**Vibrio cholerae secY – Protein translocase subunit SecY**

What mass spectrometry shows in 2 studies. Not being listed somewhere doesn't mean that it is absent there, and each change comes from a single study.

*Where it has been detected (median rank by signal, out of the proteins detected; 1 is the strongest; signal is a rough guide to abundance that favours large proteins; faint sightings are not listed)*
• cultured cells; #540 of 2200 (1 study)

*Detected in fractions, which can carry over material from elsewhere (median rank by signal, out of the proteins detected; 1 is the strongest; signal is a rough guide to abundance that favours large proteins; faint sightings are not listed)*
• cultured cells, membranes; #290 of 1700 (1 study)

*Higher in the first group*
• Vibrio cholerae cells | luxO and hapR double knockout vs luxO knockout | 1.3-fold (n=4)

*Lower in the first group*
• Vibrio cholerae cells | luxO knockout vs wild type | 1.4-fold (n=4)